## BOLL-associated proteins in human embryonic stem cell-derived oocyte-like cells: anti-BOLL versus IgG immunoprecipitation

BOLL is a germ-cell RNA-binding protein of the Deleted in Azoospermia (DAZ) family. It recognises U-rich elements in mRNA 3′ untranslated regions and promotes their translation during meiotic prophase. Human H9 embryonic stem cells were pushed towards oocyte-like cells with BMP4 and lentiviral BOLL overexpression over about a week. BOLL was then immunoprecipitated from cell lysates and the co-purifying proteins were compared with those captured by a non-specific IgG control.

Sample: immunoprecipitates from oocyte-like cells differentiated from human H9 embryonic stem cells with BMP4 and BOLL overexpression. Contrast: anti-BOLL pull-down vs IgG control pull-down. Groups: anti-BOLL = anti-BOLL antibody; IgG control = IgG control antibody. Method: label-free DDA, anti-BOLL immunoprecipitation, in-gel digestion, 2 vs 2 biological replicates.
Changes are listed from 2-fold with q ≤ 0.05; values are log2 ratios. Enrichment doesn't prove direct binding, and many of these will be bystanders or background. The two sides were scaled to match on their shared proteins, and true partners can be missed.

Of 1084 proteins tested, 162 were enriched.

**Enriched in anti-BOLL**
- Cleavage and polyadenylation specificity factor subunit 7 (CPSF7) [Q8N684] — +6.7, 2/2 agree
- Aminoacyl tRNA synthase complex-interacting multifunctional protein 1 (AIMP1) [Q12904] — +5.6, 2/2 agree
- Eukaryotic translation elongation factor 1 epsilon-1 (EEF1E1) [O43324] — +4.7, 2/2 agree
- Pumilio homolog 1 (PUM1) [Q14671] — +4.7, 2/2 agree
- Ataxin-2 (ATXN2) [Q99700] — +4.5, 2/2 agree
- RNA-binding protein with multiple splicing (RBPMS) [Q93062] — +4.4, 2/2 agree
- Bifunctional glutamate/proline--tRNA ligase (EPRS1) [P07814] — +4.3, 2/2 agree
- Protein boule-like (BOLL) [Q8N9W6] — +4.1, 2/2 agree
- Brain acid soluble protein 1 (BASP1) [P80723] — +4.1, 2/2 agree
- Cleavage and polyadenylation specificity factor subunit 5 (NUDT21) [O43809] — +4.0, 2/2 agree
- Methionine--tRNA ligase, cytoplasmic (MARS1) [P56192] — +4.0, 2/2 agree
- La-related protein 4B (LARP4B) [Q92615] — +4.0, 2/2 agree
- Isoleucine--tRNA ligase, cytoplasmic (IARS1) [P41252] — +4.0, 2/2 agree
- FMR1-interacting protein NUFIP2 (NUFIP2) [Q7Z417] — +4.0, 2/2 agree
- Aminoacyl tRNA synthase complex-interacting multifunctional protein 2 (AIMP2) [Q13155] — +3.9, 2/2 agree
- GRB10-interacting GYF protein 2 (GIGYF2) [Q6Y7W6] — +3.9, 2/2 agree
- Eukaryotic translation initiation factor 4E (EIF4E) [P06730] — +3.9, 2/2 agree
- Lysine--tRNA ligase (KARS1) [Q15046] — +3.8, 2/2 agree
- Leucine--tRNA ligase, cytoplasmic (LARS1) [Q9P2J5] — +3.8, 2/2 agree
- La-related protein 4 (LARP4) [Q71RC2] — +3.8, 2/2 agree
- Protein PRRC2A (PRRC2A) [P48634] — +3.7, 2/2 agree
- RNA-binding protein with multiple splicing 2 (RBPMS2) [Q6ZRY4] — +3.7, 2/2 agree
- Zinc finger RNA-binding protein (ZFR) [Q96KR1] — +3.5, 2/2 agree
- Arginine--tRNA ligase, cytoplasmic (RARS1) [P54136] — +3.5, 2/2 agree
- Epithelial splicing regulatory protein 1 (ESRP1) [Q6NXG1] — +3.4, 2/2 agree
- Glutamine--tRNA ligase (QARS1) [P47897] — +3.4, 2/2 agree
- RalBP1-associated Eps domain-containing protein 1 (REPS1) [Q96D71] — +3.3, 2/2 agree
- Protein LSM12 (LSM12) [Q3MHD2] — +3.2, 2/2 agree
- SURP and G-patch domain-containing protein 2 (SUGP2) [Q8IX01] — +3.2, 2/2 agree
- Luc7-like protein 3 (LUC7L3) [O95232] — +3.2, 2/2 agree
- Polyadenylate-binding protein 1 (PABPC1) [P11940] — +3.1, 2/2 agree
- MOB-like protein phocein (MOB4) [Q9Y3A3] — +3.1, 2/2 agree
- Ubiquitin carboxyl-terminal hydrolase 10 (USP10) [Q14694] — +3.1, 2/2 agree
- Cadherin-1 (CDH1) [P12830] — +3.0, 2/2 agree
- Polyadenylate-binding protein 4 (PABPC4) [Q13310] — +3.0, 2/2 agree
- Nucleosome assembly protein 1-like 4 (NAP1L4) [Q99733] — +2.9, 2/2 agree
- Disabled homolog 2 (DAB2) [P98082] — +2.9, 2/2 agree
- Eukaryotic peptide chain release factor GTP-binding subunit ERF3A (GSPT1) [P15170] — +2.8, 2/2 agree
- Rho guanine nucleotide exchange factor 11 (ARHGEF11) [O15085] — +2.8, 2/2 agree
- Caprin-1 (CAPRIN1) [Q14444] — +2.8, 2/2 agree
- Transcription factor BTF3 (BTF3) [P20290] — +2.8, 2/2 agree
- Spermatid perinuclear RNA-binding protein (STRBP) [Q96SI9] — +2.8, 2/2 agree
- La-related protein 1 (LARP1) [Q6PKG0] — +2.7, 2/2 agree
- Exosome complex component RRP41 (EXOSC4) [Q9NPD3] — +2.6, 2/2 agree
- Cleavage and polyadenylation specificity factor subunit 6 (CPSF6) [Q16630] — +2.6, 2/2 agree
- 2-iminobutanoate/2-iminopropanoate deaminase (RIDA) [P52758] — +2.6, 2/2 agree
- Regulator of nonsense transcripts 1 (UPF1) [Q92900] — +2.6, 2/2 agree
- Protein lin-7 homolog C (LIN7C) [Q9NUP9] — +2.6, 2/2 agree
- Rho-related GTP-binding protein RhoG (RHOG) [P84095] — +2.5, 2/2 agree
- Phosphatidylinositol-binding clathrin assembly protein (PICALM) [Q13492] — +2.5, 2/2 agree
- Probable ATP-dependent RNA helicase DDX6 (DDX6) [P26196] — +2.4, 2/2 agree
- Pre-mRNA-processing factor 40 homolog A (PRPF40A) [O75400] — +2.4, 2/2 agree
- RNA-binding protein 45 (RBM45) [Q8IUH3] — +2.4, 2/2 agree
- Eukaryotic translation initiation factor 4 gamma 3 (EIF4G3) [O43432] — +2.4, 2/2 agree
- U2 snRNP-associated SURP motif-containing protein (U2SURP) [O15042] — +2.4, 2/2 agree
- TNF receptor-associated factor 4 (TRAF4) [Q9BUZ4] — +2.3, 2/2 agree
- Huntingtin-interacting protein 1 (HIP1) [O00291] — +2.2, 2/2 agree
- 5'-3' exoribonuclease 2 (XRN2) [Q9H0D6] — +2.2, 2/2 agree
- Stonin-2 (STON2) [Q8WXE9] — +2.2, 2/2 agree
- Sickle tail protein homolog (KIAA1217) [Q5T5P2] — +2.2, 2/2 agree
- Protein cordon-bleu (COBL) [O75128] — +2.2, 2/2 agree
- Clathrin interactor 1 (CLINT1) [Q14677] — +2.2, 2/2 agree
- Large ribosomal subunit protein eL31 (RPL31) [P62899] — +2.1, 2/2 agree
- Aspartate--tRNA ligase, cytoplasmic (DARS1) [P14868] — +2.0, 2/2 agree
- Nuclear cap-binding protein subunit 2 (NCBP2) [P52298] — +2.0, 2/2 agree
- Ras GTPase-activating protein-binding protein 1 (G3BP1) [Q13283] — +2.0, 2/2 agree
- Serine/arginine-rich splicing factor 11 (SRSF11) [Q05519] — +2.0, 2/2 agree
- Rho GTPase-activating protein 11A (ARHGAP11A) [Q6P4F7] — +2.0, 2/2 agree
- Poly(U)-binding-splicing factor PUF60 (PUF60) [Q9UHX1] — +2.0, 2/2 agree
- Capping protein-inhibiting regulator of actin dynamics (CRACD) [Q6ZU35] — +2.0, 2/2 agree
- Cleavage stimulation factor subunit 2 tau variant (CSTF2T) [Q9H0L4] — +1.9, 2/2 agree
- ATP-dependent RNA helicase DHX30 (DHX30) [Q7L2E3] — +1.9, 2/2 agree
- Disks large homolog 1 (DLG1) [Q12959] — +1.9, 2/2 agree
- Kinesin-like protein KIF1C (KIF1C) [O43896] — +1.9, 2/2 agree
- Programmed cell death protein 10 (PDCD10) [Q9BUL8] — +1.9, 2/2 agree
- Rho GTPase-activating protein 29 (ARHGAP29) [Q52LW3] — +1.8, 2/2 agree
- Utrophin (UTRN) [P46939] — +1.8, 2/2 agree
- 28S rRNA (cytosine-C(5))-methyltransferase (NSUN5) [Q96P11] — +1.8, 2/2 agree
- ELAV-like protein 1 (ELAVL1) [Q15717] — +1.8, 2/2 agree
- Far upstream element-binding protein 3 (FUBP3) [Q96I24] — +1.8, 2/2 agree
- Ensconsin (MAP7) [Q14244] — +1.8, 2/2 agree
- Serine/arginine repetitive matrix protein 2 (SRRM2) [Q9UQ35] — +1.7, 2/2 agree
- RNA transcription, translation and transport factor protein (RTRAF) [Q9Y224] — +1.7, 2/2 agree
- Afadin (AFDN) [P55196] — +1.7, 2/2 agree
- PTB domain-containing engulfment adapter protein 1 (GULP1) [Q9UBP9] — +1.7, 2/2 agree
- Protein scribble homolog (SCRIB) [Q14160] — +1.7, 2/2 agree
- Activating signal cointegrator 1 complex subunit 2 (ASCC2) [Q9H1I8] — +1.7, 2/2 agree
- Epidermal growth factor receptor substrate 15 (EPS15) [P42566] — +1.7, 2/2 agree
- Activator of 90 kDa heat shock protein ATPase homolog 1 (AHSA1) [O95433] — +1.7, 2/2 agree
- KH domain-containing RNA-binding protein QKI (QKI) [Q96PU8] — +1.7, 2/2 agree
- Lipoma-preferred partner (LPP) [Q93052] — +1.7, 2/2 agree
- Ribosomal RNA processing protein 1 homolog B (RRP1B) [Q14684] — +1.6, 2/2 agree
- Translation machinery-associated protein 16 (TMA16) [Q96EY4] — +1.6, 2/2 agree
- Actin-binding protein WASF2 (WASF2) [Q9Y6W5] — +1.6, 2/2 agree
- PDZ and LIM domain protein 2 (PDLIM2) [Q96JY6] — +1.6, 2/2 agree
- Glutathione peroxidase 1 (GPX1) [P07203] — +1.6, 2/2 agree
- Fascin (FSCN1) [Q16658] — +1.6, 2/2 agree
- Histone chaperone ASF1A (ASF1A) [Q9Y294] — +1.5, 2/2 agree
- ATP-dependent RNA helicase DDX1 (DDX1) [Q92499] — +1.5, 2/2 agree
- RNA-splicing ligase RtcB homolog (RTCB) [Q9Y3I0] — +1.5, 2/2 agree
- Large ribosomal subunit protein uL11m (MRPL11) [Q9Y3B7] — +1.5, 2/2 agree
- Splicing factor U2AF 65 kDa subunit (U2AF2) [P26368] — +1.5, 2/2 agree
- Eukaryotic translation initiation factor 3 subunit K (EIF3K) [Q9UBQ5] — +1.5, 2/2 agree
- Serine/threonine-protein phosphatase PGAM5, mitochondrial (PGAM5) [Q96HS1] — +1.4, 2/2 agree
- Cell cycle and apoptosis regulator protein 2 (CCAR2) [Q8N163] — +1.4, 2/2 agree
- Insulin-like growth factor 2 mRNA-binding protein 2 (IGF2BP2) [Q9Y6M1] — +1.4, 2/2 agree
- Developmentally-regulated GTP-binding protein 1 (DRG1) [Q9Y295] — +1.4, 2/2 agree
- Y-box-binding protein 2 (YBX2) [Q9Y2T7] — +1.4, 2/2 agree
- Shootin-1 (SHTN1) [A0MZ66] — +1.4, 2/2 agree
- RNA-binding protein FXR1 (FXR1) [P51114] — +1.3, 2/2 agree
- Y-box-binding protein 1 (YBX1) [P67809] — +1.3, 2/2 agree
- Interleukin enhancer-binding factor 2 (ILF2) [Q12905] — +1.3, 2/2 agree
- Neurabin-1 (PPP1R9A) [Q9ULJ8] — +1.3, 2/2 agree
- Nuclear cap-binding protein subunit 1 (NCBP1) [Q09161] — +1.3, 2/2 agree
- Tudor-interacting repair regulator protein (NUDT16L1) [Q9BRJ7] — +1.3, 2/2 agree
- Target of Myb1 membrane trafficking protein (TOM1) [O60784] — +1.3, 2/2 agree
- Heterogeneous nuclear ribonucleoprotein U-like protein 1 (HNRNPUL1) [Q9BUJ2] — +1.3, 2/2 agree
- Eukaryotic translation initiation factor 4 gamma 1 (EIF4G1) [Q04637] — +1.2, 2/2 agree
- Large ribosomal subunit protein uL16 (RPL10) [P27635] — +1.2, 2/2 agree
- Tight junction protein 2 (TJP2) [Q9UDY2] — +1.2, 2/2 agree
- Matrin-3 (MATR3) [P43243] — +1.2, 2/2 agree
- Insulin-like growth factor 2 mRNA-binding protein 1 (IGF2BP1) [Q9NZI8] — +1.2, 2/2 agree
- Alpha-adducin (ADD1) [P35611] — +1.2, 2/2 agree
- T-complex protein 1 subunit theta (CCT8) [P50990] — +1.2, 2/2 agree
- Large ribosomal subunit protein uL22 (RPL17) [P18621] — +1.2, 2/2 agree
- FYVE, RhoGEF and PH domain-containing protein 4 (FGD4) [Q96M96] — +1.2, 2/2 agree
- Far upstream element-binding protein 2 (KHSRP) [Q92945] — +1.2, 2/2 agree
- Ras GTPase-activating protein-binding protein 2 (G3BP2) [Q9UN86] — +1.2, 2/2 agree
- Heterogeneous nuclear ribonucleoprotein A3 (HNRNPA3) [P51991] — +1.1, 2/2 agree
- AP-2 complex subunit beta (AP2B1) [P63010] — +1.1, 2/2 agree
- Insulin-like growth factor 2 mRNA-binding protein 3 (IGF2BP3) [O00425] — +1.1, 2/2 agree
- Eukaryotic translation initiation factor 3 subunit A (EIF3A) [Q14152] — +1.1, 2/2 agree
- PALM2-AKAP2 fusion protein (PALM2AKAP2) [Q9Y2D5] — +1.1, 2/2 agree
- Serine/arginine-rich splicing factor 3 (SRSF3) [P84103] — +1.1, 2/2 agree
- Zinc finger protein 185 (ZNF185) [O15231] — +1.0, 2/2 agree
- Dynactin subunit 4 (DCTN4) [Q9UJW0] — +1.0, 2/2 agree
- Periplakin (PPL) [O60437] — +1.0, 2/2 agree
- Protein lin-28 homolog A (LIN28A) [Q9H9Z2] — +1.0, 2/2 agree

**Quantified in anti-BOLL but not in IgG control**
- Retrotransposon-derived protein PEG10 (PEG10) [Q86TG7] — 2/2 replicates
- RNA-binding protein Musashi homolog 1 (MSI1) [O43347] — 2/2 replicates
- BTB/POZ domain-containing adapter for CUL3-mediated RhoA degradation protein 3 (KCTD10) [Q9H3F6] — 2/2 replicates
- RNA-binding motif, single-stranded-interacting protein 1 (RBMS1) [P29558] — 2/2 replicates
- Polyadenylate-binding protein-interacting protein 1 (PAIP1) [Q9H074] — 2/2 replicates
- Metaxin-2 (MTX2) [O75431] — 2/2 replicates
- Serine/threonine-protein kinase D2 (PRKD2) [Q9BZL6] — 2/2 replicates
- RNA-binding protein Musashi homolog 2 (MSI2) [Q96DH6] — 2/2 replicates
- Pleckstrin homology domain-containing family A member 6 (PLEKHA6) [Q9Y2H5] — 2/2 replicates
- RalA-binding protein 1 (RALBP1) [Q15311] — 2/2 replicates
- Cell division cycle and apoptosis regulator protein 1 (CCAR1) [Q8IX12] — 2/2 replicates
- Beta-1-syntrophin (SNTB1) [Q13884] — 2/2 replicates
- Ataxin-10 (ATXN10) [Q9UBB4] — 2/2 replicates
- Angiomotin (AMOT) [Q4VCS5] — 2/2 replicates
- Epithelial splicing regulatory protein 2 (ESRP2) [Q9H6T0] — 2/2 replicates
- TATA-binding protein-associated factor 2N (TAF15) [Q92804] — 2/2 replicates
- Gap junction alpha-1 protein (GJA1) [P17302] — 2/2 replicates
- RING finger protein unkempt homolog (UNK) [Q9C0B0] — 2/2 replicates
- Large proline-rich protein BAG6 (BAG6) [P46379] — 2/2 replicates
- Protein LSM14 homolog A (LSM14A) [Q8ND56] — 2/2 replicates
- Cadherin-3 (CDH3) [P22223] — 2/2 replicates
- Band 4.1-like protein 5 (EPB41L5) [Q9HCM4] — 2/2 replicates
- ELAV-like protein 4 (ELAVL4) [P26378] — 2/2 replicates
- Dystrobrevin alpha (DTNA) [Q9Y4J8] — 2/2 replicates

The enriched set includes much of the cytoplasmic multi-tRNA synthetase complex (AIMP1, AIMP2, EEF1E1, EPRS1, MARS1, IARS1, KARS1, LARS1, RARS1, QARS1) and mRNP or stress-granule factors such as ATXN2, NUFIP2, LSM12, LSM14A, GIGYF2, PUM1 and PAIP1. The Musashi proteins MSI1 and MSI2 were detected only with BOLL. BOLL was overexpressed, and the lysis buffer contained RNase inhibitors, so some partners may be bridged by shared mRNA rather than binding BOLL directly.